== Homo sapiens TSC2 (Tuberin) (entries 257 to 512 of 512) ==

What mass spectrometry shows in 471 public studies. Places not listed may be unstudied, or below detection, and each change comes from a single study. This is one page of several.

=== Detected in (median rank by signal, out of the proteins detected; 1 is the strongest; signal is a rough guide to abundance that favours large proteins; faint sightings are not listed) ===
* bronchial epithelial cells (Homo sapiens with Severe acute respiratory syndrome coronavirus 2) — #3600 of 5400 (1 study)
* U-87 MG cells — #4400 of 7900 (2 studies, 3000 to 5900)
* HAP1 cells — #4300 of 7600 (5 studies, 2800 to 5900)
* telencephalic organoids — #3800 of 5900 (1 study)
* Ramos cells — #4100 of 6700 (2 studies, 3700 to 4500)
* pancreatic islets — #4200 of 6900 (1 study)
* T-ALL cells — #4400 of 7500 (1 study)
* SEM cells — #4600 of 8100 (1 study)
* BT-20 cells — #4600 of 8100 (1 study)
* bone marrow plasma cells — #3900 of 5900 (1 study)
* 293T cells — #4400 of 7600 (1 study)
* patient-derived tumoroids — #4200 of 6600 (1 study)
* 293T cells (Homo sapiens with Severe acute respiratory syndrome coronavirus 2) — #4500 of 7600 (1 study)
* ME-1 cells — #3900 of 5800 (1 study)
* MV4-11 cells — #4700 of 8400 (2 studies)
* esophagus — #4000 of 5900 (2 studies, 3800 to 4100)
* AsPC-1 cells — #4200 of 6700 (1 study)
* RC-K8 cells — #4600 of 7800 (1 study)
* T-REx-293 cells — #4900 of 8900 (1 study)
* HPAC cells — #4100 of 6100 (1 study)
* cholangiocytes — #4500 of 7500 (1 study)
* Caco-2 cells — #4300 of 6800 (3 studies, 2900 to 4400)
* OECM-1 cells — #4300 of 6700 (1 study)
* HT-29 cells — #5000 of 9100 (3 studies, 2300 to 5000)
* neurons — #4000 of 5800 (1 study)
* liver — #4100 of 6000 (3 studies, 1800 to 5300)
* DLD-1 cells — #5100 of 9300 (2 studies, 5000 to 5200)
* A549-ACE2 cells (Homo sapiens with Severe acute respiratory syndrome coronavirus 2) — #4100 of 6000 (2 studies, 3900 to 4200)
* ovarian clear cell carcinoma cells — #4200 of 6100 (1 study)
* pericytes (Homo sapiens with Severe acute respiratory syndrome coronavirus 2) — #4300 of 6500 (1 study)
* pericytes (Homo sapiens with Human immunodeficiency virus 1 with Severe acute respiratory syndrome coronavirus 2) — #4300 of 6500 (1 study)
* H1299 cells — #4600 of 7500 (2 studies, 3900 to 5400)
* OCI-AML3 cells — #4100 of 6000 (1 study)
* U1 cells (Homo sapiens with Human immunodeficiency virus 1) — #4300 of 6400 (1 study)
* PLB-985 cells — #4100 of 5900 (1 study)
* VCaP cells — #4500 of 7100 (1 study)
* prostate cancer organoids — #4600 of 7100 (1 study)
* ovarian tumor — #4900 of 8100 (2 studies, 4400 to 5400)
* A549-ACE2 cells — #4300 of 6300 (1 study)
* HEK293 Flp-In cells — #5100 of 8400 (1 study)
* SK-MEL-2 cells — #4500 of 6600 (1 study)
* U937 cells — #4500 of 6400 (1 study)
* iPSC-derived midbrain dopaminergic neurons — #4600 of 6800 (2 studies, 4300 to 4900)
* WM239A cells — #4800 of 7200 (1 study)
* microglia — #4800 of 7200 (1 study)
* Merkel cell carcinoma xenograft tumor (Homo sapiens with Mus musculus) — #5900 of 11000 (1 study)
* Calu-3 cells (Homo sapiens with Severe acute respiratory syndrome coronavirus 2) — #4900 of 7400 (3 studies, 4600 to 5300)
* LPS141 cells — #5200 of 8200 (1 study)
* renal proximal tubular epithelial cells — #5000 of 7500 (1 study)
* SK-MEL-147 cells — #5200 of 8000 (1 study)
* Calu-3 cells — #5000 of 7400 (2 studies, 4800 to 5200)
* renal proximal tubular epithelial cells (Homo sapiens with BK polyomavirus) — #5100 of 7500 (1 study)
* TT cells — #5300 of 8100 (1 study)
* SW480 cells — #5500 of 8500 (3 studies, 5400 to 5500)
* leukemic stem/progenitor cells — #5300 of 7800 (1 study)
* BLM cells — #5300 of 7700 (1 study)
* urothelial cells (Homo sapiens with BK polyomavirus) — #5200 of 7500 (1 study)
* Huh7 cells (Homo sapiens with Severe acute respiratory syndrome coronavirus 2) — #5300 of 7600 (1 study)
* urothelial cells — #5200 of 7500 (1 study)
* NCI-H1975 cells — #5400 of 7900 (1 study)
* mobilized peripheral blood CD34+ cells — #5600 of 8300 (1 study)
* SW620 cells — #5500 of 7900 (1 study)
* colorectal tumor — #6300 of 10000 (1 study)

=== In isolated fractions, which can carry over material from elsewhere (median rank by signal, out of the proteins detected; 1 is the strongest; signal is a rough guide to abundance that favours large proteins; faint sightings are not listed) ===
* angular gyrus, sarkosyl-insoluble fraction — #720 of 7500 (1 study)
* MDA-MB-231 cells, mitochondria — #590 of 2100 (1 study)
* HEK293 cells, polysome fractions 11-20 — #630 of 2300 (1 study)
* iPSC-derived motor neurons, synaptosomes — #780 of 3300 (1 study)
* cerebral cortex, synaptoneurosomes — #1100 of 5400 (1 study)
* angular gyrus, Sarkosyl-soluble fraction — #1000 of 4000 (1 study)
* fibroblasts, cytosol — #1400 of 6100 (1 study)
* fibroblasts, cytosol (Homo sapiens with Murine respirovirus) — #1500 of 5900 (1 study)
* fibroblasts, organelles (Homo sapiens with Murine respirovirus) — #1900 of 6700 (1 study)
* glioblastoma cells, mitochondria-associated membranes — #2200 of 7500 (1 study)

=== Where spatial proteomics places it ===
* cytosol — NCI-H1975 cells, NCI-H2009 cells, NCI-H727 cells, SGBS adipocytes
* cytosol, including cytoskeleton — HCC827 cells, MCF7 cells, NCI-H322 cells
* nucleus (UniProt gives lysosome and cytoplasm) — U2OS cells, CFBE41o- cells

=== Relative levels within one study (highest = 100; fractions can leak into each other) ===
* hepatic stellate cells 100, liver sinusoidal endothelial cells 58, Kupffer cells 15, hepatocytes 9
* SK-MEL-3 cells 100, RPMI-7951 cells 68, SH-4 cells 67, G-361 cells 63, down to SK-MEL-1 cells 33
* COR-L24 cells 100, TT cells 39, SU.86.86 cells 17, KYSE-270 cells 13
* fractions of trophectoderm stem cells: nanovesicles 100, whole 37, extracellular vesicles 33
* HEK293T cells 100, RPE1 cells 74, HCT116 cells 55, U2OS cells 52
* SW1990 cells 100, HPAC cells 39, AsPC-1 cells 38, PANC-1 cells 35, down to Panc 10.05 cells 11
* fractions of neural stem cells: cytosol 100, whole 92, nucleus 40
* fractions of MDA-MB-231 cells: blebbisomes 100, motile vesicles 73, small extracellular vesicles 69, large extracellular vesicles 28

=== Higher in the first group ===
* dBET6-resistant vs parental — human A1847 ovarian cancer cells — 1.6× (n=4)
* cortical organoids (IDMA medium) vs undifferentiated iPSCs — 10-week cortical organoids differentiated from human induced pluripotent stem cells vs human induced pluripotent stem cells (UCLiOO017-A-1 line) — 1.6× (n=3)
* cortical organoids (BrainPhys medium) vs undifferentiated iPSCs — 10-week cortical organoids differentiated from human induced pluripotent stem cells vs human induced pluripotent stem cells (UCLiOO017-A-1 line) — 1.6× (n=3)
* embryoid bodies vs iPSCs — embryoid bodies differentiated from human hi12 iPSCs vs human hi12 induced pluripotent stem cells — 1.3× (n=3)
* day 4 vs day 0 of neuronal differentiation — H9 human embryonic stem cells differentiating into induced neurons by NGN2 induction — 1.4× (n=2)
* day 6 vs day 0 of neuronal differentiation — H9 human embryonic stem cells differentiating into induced neurons by NGN2 induction — 1.6× (n=2)
* day 8 vs day 0 of neuronal differentiation — H9 human embryonic stem cells differentiating into induced neurons by NGN2 induction — 1.9× (n=2)
* day 10 vs day 0 of neuronal differentiation — H9 human embryonic stem cells differentiating into induced neurons by NGN2 induction — 1.9× (n=2)
* day 12 vs day 0 of neuronal differentiation — H9 human embryonic stem cells differentiating into induced neurons by NGN2 induction — 1.9× (n=2)
* 9 days of differentiation vs undifferentiated iPSCs — human iPSC-derived NGN2-induced glial-free excitatory neurons (igNeurons) differentiated from iPSCs — 2.4× (n=3)
* day 40 neurons vs undifferentiated iPSCs — human iPSC-derived NGN2-induced glial-free excitatory neurons (igNeurons) differentiated from iPSCs — 2.5× (n=3)
* day 7 of neuronal induction vs undifferentiated iPSCs — human iPSC-derived cells carrying doxycycline-inducible NGN2, cultured feeder-free — 2.5× (n=3)
* day 14 of neuronal induction vs undifferentiated iPSCs — human iPSC-derived cells carrying doxycycline-inducible NGN2, cultured feeder-free — 2.5× (n=3)
* day 10 of neuronal differentiation vs undifferentiated iPSCs — human KOLF2.1J iPSCs differentiated into neurons in culture — 1.6× (n=5)
* day 14 of neuronal differentiation vs undifferentiated iPSCs — human KOLF2.1J iPSCs differentiated into neurons in culture — 1.7× (n=5)
* day 21 of neuronal differentiation vs undifferentiated iPSCs — human KOLF2.1J iPSCs differentiated into neurons in culture — 1.8× (n=5)
* day 28 of neuronal differentiation vs undifferentiated iPSCs — human KOLF2.1J iPSCs differentiated into neurons in culture — 1.6× (n=5)
* hepatocellular carcinoma tumor vs adjacent non-tumor tissue — liver tissue from patients with hepatocellular carcinoma — 2.1× (n=124)
* day 15 of differentiation vs day 0, wild type — human LUHMES cells differentiated towards neurons in culture — 1.8× (n=3)
* TGF-β1 (10 days) vs untreated — human MCF10A cells — 1.5× (n=2)
* NEDD4 siRNA knockdown vs control siRNA — human MDA-MB-231 breast cancer cells — 1.3× (n=3)
* palbociclib (7 days) vs DMSO, serum-free medium for the last 24 h — human MDA-MB-231 breast cancer cells — 1.3× (n=3)
* CD44 siRNA knockdown vs control — human MDA-MB-468 breast cancer cells — 1.3× (n=3)
* IGF1 supplementation vs none, day 3 of differentiation — primary human myotubes differentiated in culture from skeletal muscle myoblasts in serum-free medium — 1.6× (n=4)
* IGF1 supplementation vs none, day 5 of differentiation — primary human myotubes differentiated in culture from skeletal muscle myoblasts in serum-free medium — 1.7× (n=4)
* day 18 vs day 0 of neuronal induction, 2D culture — human ReNcell neural stem cells differentiated into neurons — 1.6× (n=2)
* day 8 vs day 0 of neuronal induction, 3D culture — human ReNcell neural stem cells differentiated into neurons — 1.5× (n=2)
* day 18 vs day 0 of neuronal induction, 3D culture — human ReNcell neural stem cells differentiated into neurons — 1.8× (n=2)
* palbociclib alone (enlarged) vs palbociclib plus Torin1 for 6 days — human RPE1 cells arrested in G1 with palbociclib — 1.3× (n=3)
* differentiated vs undifferentiated, wild type — human SH-SY5Y neuroblastoma cells — 1.7× (n=3)
* MZ1-resistant vs parental — human SUM159 breast cancer cells — 1.7× (n=4)
* DON plus prostratin vs untreated — human U1 promonocytic cells latently infected with HIV-1 — 1.5× (n=3)

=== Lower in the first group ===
* toxic epidermal necrolysis vs healthy skin — pan-cytokeratin-positive keratinocytes laser-microdissected from FFPE skin biopsies of people — 1.5× (n=5)
* DMAC1 knockout vs wild type — human HEK293T cells — 1.7× (n=3)
* MVA infection (12 h) vs mock-infected — human HFFF-TERT telomerase-immortalised foreskin fibroblasts — 1.3× (n=2)
* Zika virus infection vs mock, in empty-vector control cells — human Huh7.5 hepatoma cells transduced with lentivirus — quantified only in control mock (n=4)
* DMAG-17 (3 days) vs untreated — proliferative early-passage human IMR90 lung fibroblasts — 2.4× (n=3)
* iPSC 201B7 vs parental dermal fibroblasts — human induced pluripotent stem cells 201B7 vs human dermal fibroblasts HDF1388 in culture — 1.5× (n=3)
* day 7 of differentiation vs day 0 iPSCs — human Ff-I01 iPSCs differentiated into hepatocyte-like cells in 2D culture — 1.5× (n=3)
* day 17 of differentiation vs day 0 iPSCs — human Ff-I01 iPSCs differentiated into hepatocyte-like cells in 2D culture — 1.5× (n=2)
* compound T (48 h) vs DMSO — human LNCaP cells — 2.1× (n=3)
* 5 uM brequinar (7 days) vs DMSO — human PaTu-8902 pancreatic cancer cells — 1.8× (n=3)

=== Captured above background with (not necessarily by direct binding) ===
* PLK1-3HA pull-down vs control pull-down — anti-HA pull-downs from human cultured cells arrested in mitosis with nocodazole and treated with BI-2536 — 6.5× (n=6)
* TurboID-TMEM192 vs cytosolic TurboID-NES, both after starvation and replenishment — streptavidin pull-downs of biotinylated proteins from human Flp-In T-REx 293 cells expressing TurboID fusions — 3.3× (n=3)
* TwinStrep-AMPK alpha1 pull-down vs vector control pull-down — Strep affinity pull-downs from human HEK293T cells — 3.9× (n=3)
* GFP-TRIB3 pull-down vs GFP alone — anti-GFP pull-downs from human HEK293T cells transiently expressing GFP-fusion proteins — 14× (n=3)
* GFP-TRIB3 C-terminal deletion pull-down vs GFP alone — anti-GFP pull-downs from human HEK293T cells transiently expressing GFP-fusion proteins — 24× (n=3)
* GFP-TRIB2 pull-down vs GFP alone — anti-GFP pull-downs from human HEK293T cells transiently expressing GFP-fusion proteins — 6.6× (n=3)
* anti-DCAF1 pull-down vs IgG pull-down, VPR08 (300)-treated cells — immunoprecipitates from human JJN3 myeloma cells — quantified only in DCAF1 VPR08 300 (n=3)
* Flag-UBL3 pull-down vs Flag empty vector — anti-FLAG pull-downs from human MDA-MB-231 cells — quantified only in Flag-UBL3 (n=3)
* Flag-UBL3 pull-down vs Flag-UBL3 C113/114A mutant pull-down — anti-FLAG pull-downs from human MDA-MB-231 cells — quantified only in Flag-UBL3 (n=3)
* G3BP1-APEX vs NES-APEX pull-down, both with DMSO and arsenate stress — streptavidin pull-downs of APEX-biotinylated proteins from tetracycline-induced human U2OS cells under sodium arsenate stress — 2.1× (n=3)
* APEX2-ULK1-K46I vs APEX2 alone, both tethered to mitochondria — APEX2 proximity-labelling streptavidin pull-downs from human U2OS Flp-In T-REx cells expressing mitochondria-anchored FRB-FIS1 — 2.9× (n=3)

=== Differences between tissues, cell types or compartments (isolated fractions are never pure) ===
* primary adipocytes vs stromal vascular fraction — Homo sapiens — 2× higher (n=7)
* nucleus vs cytosol, resting cells — Homo sapiens CD4+ T cells — 1.9× lower (n=3)
* membrane/organelle fraction vs cytosol, resting cells — Homo sapiens CD4+ T cells — 1.9× lower (n=3)
* fibroblasts vs iPSCs — Homo sapiens — 1.7× higher (n=3)
* foreskin fibroblasts vs HS980 embryonic stem cells — Homo sapiens — 1.4× higher (n=3)
* hepatic stellate cells vs hepatocytes — Homo sapiens — 12× higher (n=3)
* neurites vs somata, wild-type ZNF804A — Homo sapiens iPSC-derived cortical neurons — 2× higher (n=5)
* liver sinusoidal endothelial cells vs hepatocytes — Homo sapiens — 6.6× higher (n=3)
* nucleus vs whole cell input — human neural stem cells — 2.1× lower (n=4)
* nucleus vs cytosol — human neural stem cells — 2.5× lower (n=4)

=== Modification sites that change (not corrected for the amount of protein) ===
* S1097 phosphorylation (P49815): 10% serum (10 min) vs untreated — human HaCaT cells — 1.8× lower (n=4)
* S1130 phosphorylation (P49815): SCF (8 min) vs untreated — human skin-derived mast cells cultured from skin — quantified only in SCF 8 min (n=3)
* S1130 phosphorylation (P49815): SCF (30 min) vs untreated — human skin-derived mast cells cultured from skin — quantified only in SCF 30 min (n=3)
* S1130 phosphorylation (P49815): SCF (8 min) vs untreated — human skin-derived mast cells cultured from foreskin tissue — quantified only in SCF 8 min (n=3)
* S1130 phosphorylation (P49815): SCF (30 min) vs untreated — human skin-derived mast cells cultured from foreskin tissue — quantified only in SCF 30 min (n=3)
* S1132 phosphorylation (P49815): cisplatin for 24 h vs untreated, V5 control cells — human OVCAR5 ovarian cancer cells — 4× lower (n=4)
* S1132 phosphorylation (P49815): cisplatin for 24 h vs untreated, V5-CT45 cells — human OVCAR5 ovarian cancer cells — 13× lower (n=4)
* S1132 phosphorylation (P49815): okadaic acid vs untreated — human retinal pigment epithelial cells — 1.8× lower (n=3)
* S1132 phosphorylation (P49815): 2 µM rosiglitazone vs solvent control — differentiated human SGBS adipocytes at day 12 — 2× higher (n=4)
* S1132 phosphorylation (P49815): differentiated adipocytes (solvent) vs preadipocytes — differentiated human SGBS adipocytes at day 12 vs human SGBS preadipocytes — 2.9× lower (n=4)
* S1155 phosphorylation (P49815): 10% serum (10 min) vs untreated — human DLD-1 cells — 2.4× higher (n=4)
* S1155 phosphorylation (P49815): Salmonella infection (2 h) vs uninfected — human HCT116 cells — 1.8× lower (n=3)
* S1155 phosphorylation (P49815): Salmonella infection for 2 h vs 30 min — human HCT116 cells — 1.5× lower (n=3)
* S1155 phosphorylation (P49815): MRTX1257 (24 h) vs DMSO — human MIA PaCa-2 pancreatic cancer cells — 1.4× lower (n=4)
* S1254 phosphorylation (P49815): 30 min anti-IgM stimulation vs unstimulated, both with DMSO solvent — human BL-2 Burkitt lymphoma cells — 1.7× higher (n=2)
* S1254 phosphorylation (P49815): 10% serum (10 min) vs untreated — human cardiac myocytes (HCM) in culture — 4.5× higher (n=4)
* S1254 phosphorylation (P49815): 10% serum (10 min) vs untreated — human HaCaT cells — 6.3× higher (n=4)
* S1254 phosphorylation (P49815): 10% serum (10 min) vs untreated — human ML-1 cells — 6.5× higher (n=4)
* S1254 phosphorylation (P49815): 4 days vs 0 min of differentiation — human pluripotent stem cells differentiating into cerebral organoids — 1.6× higher (n=4)
* S1254 phosphorylation (P49815): 8 days vs 0 min of differentiation — human pluripotent stem cells differentiating into cerebral organoids — 1.5× higher (n=4)
* S1337 and/or S1338 and/or S1340 phosphorylation (P49815): 30 min anti-IgM stimulation vs unstimulated, both with DMSO solvent — human BL-2 Burkitt lymphoma cells — 1.3× higher (n=2)
* S1338 phosphorylation (P49815): MRTX1257 (24 h) vs DMSO — human MIA PaCa-2 pancreatic cancer cells — 1.5× higher (n=4)
* S1338 phosphorylation (P49815): MRTX1257 (72 h) vs DMSO — human SW837 colorectal cancer cells — 1.8× higher (n=4)
* S1341 phosphorylation (P49815): 30 min anti-IgM stimulation vs unstimulated, both with DMSO solvent — human BL-2 Burkitt lymphoma cells — 1.3× lower (n=2)
* S1341 phosphorylation (P49815): MRTX1257 (72 h) vs DMSO — human NCI-H358 lung cancer cells — 1.7× higher (n=4)
* S1341 phosphorylation (P49815): MRTX1257 (24 h) vs DMSO — human MIA PaCa-2 pancreatic cancer cells — 1.5× higher (n=4)
* S1341 phosphorylation (P49815): cisplatin for 24 h vs untreated, V5 control cells — human OVCAR5 ovarian cancer cells — quantified only in V5 untreated (n=4)
* S1341 phosphorylation (P49815): brigatinib (2.5 µM, 1 h) vs untreated — human OVCAR-8 ovarian cancer cells — 1.8× higher (n=3)
* S1341 phosphorylation (P49815): brigatinib (2.5 µM, 24 h) vs untreated — human OVCAR-8 ovarian cancer cells — 1.8× higher (n=3)
* S1341 phosphorylation (P49815): MRTX1257 (72 h) vs DMSO — human SW837 colorectal cancer cells — 1.8× higher (n=4)
* S1346 phosphorylation (P49815): Salmonella infection (30 min) vs uninfected — human HCT116 cells — 5.2× higher (n=3)
* S1346 phosphorylation (P49815): Salmonella infection (2 h) vs uninfected — human HCT116 cells — 2.9× higher (n=3)
* S1346 phosphorylation (P49815): Salmonella infection for 2 h vs 30 min — human HCT116 cells — 1.7× lower (n=3)
* S1346 phosphorylation (P49815): cisplatin for 24 h vs untreated, V5-CT45 cells — human OVCAR5 ovarian cancer cells — 1.8× lower (n=4)
* S1346 phosphorylation (P49815): 4 days vs 0 min of differentiation — human pluripotent stem cells differentiating into cerebral organoids — 1.5× higher (n=4)
* S1346 phosphorylation (P49815): 8 days vs 0 min of differentiation — human pluripotent stem cells differentiating into cerebral organoids — 1.5× higher (n=4)
* S1364 phosphorylation (P49815): CRP-XL (10 µg/ml, 5 min) vs resting — washed blood platelets from healthy adult volunteers — 2.8× higher (n=5)
* S1364 phosphorylation (P49815): 10% serum (10 min) vs untreated — human cardiac myocytes (HCM) in culture — 1.8× higher (n=4)
* S1364 phosphorylation (P49815): 10% serum (10 min) vs untreated — human DLD-1 cells — 31× higher (n=4)
* S1364 phosphorylation (P49815): Salmonella infection (30 min) vs uninfected — human HCT116 cells — 8.4× higher (n=3)
* S1364 phosphorylation (P49815): Salmonella infection (2 h) vs uninfected — human HCT116 cells — 4× higher (n=3)
* S1364 phosphorylation (P49815): Salmonella infection for 2 h vs 30 min — human HCT116 cells — 2.2× lower (n=3)
* S1364 phosphorylation (P49815): 10% serum (10 min) vs untreated — human ML-1 cells — 3× higher (n=4)
* S1364 phosphorylation (P49815): 4 days vs 0 min of differentiation — human pluripotent stem cells differentiating into cerebral organoids — 1.4× higher (n=4)
* S1364 phosphorylation (P49815): 8 days vs 0 min of differentiation — human pluripotent stem cells differentiating into cerebral organoids — 1.4× higher (n=4)
* S1364 phosphorylation (P49815): lipid-tethered Siglec-9 glycopolypeptide vs vehicle, both with LPS for 5 min — CMAS knockout THP-1 macrophages stimulated with LPS — 2.4× higher (n=3)
* S1371 phosphorylation (P49815): 10% serum (10 min) vs untreated — human HaCaT cells — 4.5× higher (n=4)
* S1371 phosphorylation (P49815): 10% serum (10 min) vs untreated — human MIA PaCa-2 cells — 3.1× higher (n=4)
* S1371 phosphorylation (P49815): cisplatin for 24 h vs untreated, V5-CT45 cells — human OVCAR5 ovarian cancer cells — 2.1× lower (n=4)
* S1371 phosphorylation (P49815): SCF (30 min) vs untreated — human skin-derived mast cells cultured from skin — quantified only in SCF 30 min (n=3)
* S1371 phosphorylation (P49815): SCF (30 min) vs untreated — human skin-derived mast cells cultured from foreskin tissue — quantified only in SCF 30 min (n=3)
* S1383 phosphorylation (P49815): 30 min anti-IgM stimulation vs unstimulated, both with DMSO solvent — human BL-2 Burkitt lymphoma cells — 1.3× lower (n=2)
* S1385 phosphorylation (P49815): CRP-XL (10 µg/ml, 5 min) vs resting — washed blood platelets from healthy adult volunteers — 1.4× lower (n=5)
* S1387 phosphorylation (P49815): CRP-XL (10 µg/ml, 5 min) vs resting — washed blood platelets from healthy adult volunteers — 1.4× lower (n=5)
* S1387 phosphorylation (P49815): cisplatin for 24 h vs untreated, V5-CT45 cells — human OVCAR5 ovarian cancer cells — 1.6× lower (n=4)
* S1387 phosphorylation (P49815): vvDD-IL2 vaccinia virus infection vs mock — human PANC-1 pancreatic carcinoma cells — 1.4× lower (n=4)
* S1387 phosphorylation (P49815): 2 µM rosiglitazone vs solvent control — differentiated human SGBS adipocytes at day 12 — 1.9× higher (n=4)
* S1388 phosphorylation (P49815): CRP-XL (10 µg/ml, 5 min) vs resting — washed blood platelets from healthy adult volunteers — 1.7× lower (n=5)
* S1388 phosphorylation (P49815): okadaic acid vs untreated — human retinal pigment epithelial cells — 1.3× lower (n=3)
* S1411 phosphorylation (P49815): MRTX1257 (72 h) vs DMSO — human NCI-H358 lung cancer cells — 1.4× higher (n=4)
* S1411 phosphorylation (P49815): okadaic acid vs untreated — human retinal pigment epithelial cells — 1.3× lower (n=3)
* S1411 phosphorylation (P49815): kinase-dead DYRK1A(K188R)-SFB vs wild-type DYRK1A-SFB overexpression — human RPE-1 retinal pigment epithelial cells — 1.3× higher (n=4)
* S1411 phosphorylation (P49815): SCF (8 min) vs untreated — human skin-derived mast cells cultured from skin — 3.4× lower (n=3)
* S1420 phosphorylation (P49815): 10% serum (10 min) vs untreated — human BT-474 cells — 43× lower (n=4)
* S1420 phosphorylation (P49815): 10% serum (10 min) vs untreated — human MIA PaCa-2 cells — 20× lower (n=4)
* S1420 phosphorylation (P49815): brigatinib (2.5 µM, 24 h) vs untreated — human OVCAR-8 ovarian cancer cells — 1.8× lower (n=3)
* S1420 phosphorylation (P49815): vvDD-IL2 vaccinia virus infection vs mock — human PANC-1 pancreatic carcinoma cells — 1.4× lower (n=4)
* S1420 phosphorylation (P49815): differentiated adipocytes (solvent) vs preadipocytes — differentiated human SGBS adipocytes at day 12 vs human SGBS preadipocytes — 2.2× higher (n=4)
* S1448 phosphorylation (P49815): 2 µM rosiglitazone vs solvent control — differentiated human SGBS adipocytes at day 12 — 1.8× higher (n=4)
* S1449 phosphorylation (P49815): MRTX1257 (72 h) vs DMSO — human NCI-H358 lung cancer cells — 1.4× higher (n=4)
* S1449 phosphorylation (P49815): 10% serum (10 min) vs untreated — human HaCaT cells — 470× lower (n=4)
* S1449 phosphorylation (P49815): DYRK1B-SFB overexpression (doxycycline, 36 h) vs DYRK1B control line — human RPE1 epithelial cells — 1.4× higher (n=2)
* S1452 phosphorylation (P49815): 30 min anti-IgM stimulation vs unstimulated, both with DMSO solvent — human BL-2 Burkitt lymphoma cells — 1.5× higher (n=2)
* S1452 phosphorylation (P49815): activation for 6 h vs unstimulated — human Jurkat T cells — 1.5× higher (n=3)
* S1452 phosphorylation (P49815): activation for 18 h vs unstimulated — human Jurkat T cells — 1.6× higher (n=3)
* S1452 phosphorylation (P49815): USP7 inhibitor (4 h) vs untreated — human retinal pigment epithelial cells — 1.3× higher (n=2)
* S1730 phosphorylation (P49815): 30 min anti-IgM stimulation vs unstimulated, both with DMSO solvent — human BL-2 Burkitt lymphoma cells — 2.7× higher (n=2)
* S1798 phosphorylation (P49815): 100 nM trametinib (2 h) vs DMSO — human WM239a melanoma cells stably transfected with empty vector — 4.8× lower (n=4)
* S1799 phosphorylation (P49815): CRP-XL (10 µg/ml, 5 min) vs resting — washed blood platelets from healthy adult volunteers — 2.1× lower (n=5)
* S1799 phosphorylation (P49815): 10% serum (10 min) vs untreated — human BT-474 cells — 2.7× lower (n=4)
* S664 phosphorylation (P49815): 10% serum (10 min) vs untreated — human cardiac myocytes (HCM) in culture — 6.3× higher (n=4)
* S664 phosphorylation (P49815): 10% serum (10 min) vs untreated — human DLD-1 cells — 3.1× higher (n=4)
* S923 phosphorylation (P49815): 10% serum (10 min) vs untreated — human cardiac myocytes (HCM) in culture — 2.7× higher (n=4)
* S939 phosphorylation (P49815): CT45 siRNA vs control siRNA, carboplatin — human 59M ovarian cancer cells — 1.5× lower (n=4)
* S939 phosphorylation (P49815): 10% serum (10 min) vs untreated — human HaCaT cells — 1.5× higher (n=4)
* S939 phosphorylation (P49815): activation for 18 h vs unstimulated — human Jurkat T cells — 2.1× lower (n=3)
* S939 phosphorylation (P49815): okadaic acid vs untreated — human retinal pigment epithelial cells — 1.4× higher (n=3)
* S939 phosphorylation (P49815): DYRK1B-SFB overexpression (doxycycline, 36 h) vs DYRK1B control line — human RPE1 epithelial cells — 1.4× lower (n=2)
* S939 phosphorylation (P49815): differentiated adipocytes (solvent) vs preadipocytes — differentiated human SGBS adipocytes at day 12 vs human SGBS preadipocytes — 2.3× higher (n=4)
* S939 phosphorylation (P49815): 4 days vs 0 min of differentiation — human pluripotent stem cells differentiating into cerebral organoids — 1.6× higher (n=4)
* S939 phosphorylation (P49815): 8 days vs 0 min of differentiation — human pluripotent stem cells differentiating into cerebral organoids — 2× higher (n=4)
* S960 phosphorylation (P49815): 4 days vs 0 min of differentiation — human pluripotent stem cells differentiating into cerebral organoids — 1.6× lower (n=4)
* S960 phosphorylation (P49815): 8 days vs 0 min of differentiation — human pluripotent stem cells differentiating into cerebral organoids — 1.8× lower (n=4)
* S981 phosphorylation (P49815): 10% serum (10 min) vs untreated — human HaCaT cells — 1.8× higher (n=4)
* S981 phosphorylation (P49815): Salmonella infection (30 min) vs uninfected — human HCT116 cells — 1.7× higher (n=3)
* S981 phosphorylation (P49815): 10% serum (10 min) vs untreated — human HepG2 cells — 1.8× higher (n=4)
* S981 phosphorylation (P49815): 10% serum (10 min) vs untreated — human ML-1 cells — 2.4× higher (n=4)
* S981 phosphorylation (P49815): 1Ins analog (10 nM, 15 min) vs unstimulated — human SH-SY5Y neuroblastoma cells, serum-starved for 4 h — quantified only in 1Ins analog (n=6)
* S981 phosphorylation (P49815): 8 days vs 0 min of differentiation — human pluripotent stem cells differentiating into cerebral organoids — 1.3× lower (n=4)
* T1462 phosphorylation (P49815): 10% serum (10 min) vs untreated — human cardiac myocytes (HCM) in culture — 2× higher (n=4)
* T1462 phosphorylation (P49815): 10% serum (10 min) vs untreated — human HaCaT cells — 2.6× higher (n=4)
* T1462 phosphorylation (P49815): 10% serum (10 min) vs untreated — human HepG2 cells — 3.1× higher (n=4)
* T1462 phosphorylation (P49815): 10% serum (10 min) vs untreated — human MIA PaCa-2 cells — 1.8× higher (n=4)
* T1462 phosphorylation (P49815): 10% serum (10 min) vs untreated — human ML-1 cells — 3.1× higher (n=4)
* T1462 phosphorylation (P49815): differentiated adipocytes (solvent) vs preadipocytes — differentiated human SGBS adipocytes at day 12 vs human SGBS preadipocytes — 3.2× higher (n=4)
* T1462 phosphorylation (P49815): 1Ins analog (10 nM, 15 min) vs unstimulated — human SH-SY5Y neuroblastoma cells, serum-starved for 4 h — quantified only in 1Ins analog (n=6)
* T1462 phosphorylation (P49815): 8 days vs 0 min of differentiation — human pluripotent stem cells differentiating into cerebral organoids — 2× higher (n=4)
* T23 phosphorylation (P49815): 10% serum (10 min) vs untreated — human cardiac myocytes (HCM) in culture — 5.1× lower (n=4)
* T927 phosphorylation (P49815): 30 min anti-IgM stimulation vs unstimulated, both with DMSO solvent — human BL-2 Burkitt lymphoma cells — 1.5× lower (n=2)